**Sus scrofa XP_003123013.1 proteasome subunit alpha type-1**

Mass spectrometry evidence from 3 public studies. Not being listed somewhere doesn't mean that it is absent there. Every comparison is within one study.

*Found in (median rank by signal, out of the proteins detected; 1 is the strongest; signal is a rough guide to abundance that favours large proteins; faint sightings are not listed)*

- muscle satellite cells	rank 640 of 2700 (1 study)
- skeletal muscle	rank 610 of 1800 (2 studies, 580 to 640)
- skeletal muscle (thigh)	rank 610 of 1700 (1 study)
- triceps brachii muscle	rank 460 of 950 (1 study)
- heart	rank 630 of 1700 (1 study)
- skeletal muscle (upper arm)	rank 630 of 1600 (1 study)
- biceps femoris muscle	rank 550 of 910 (1 study)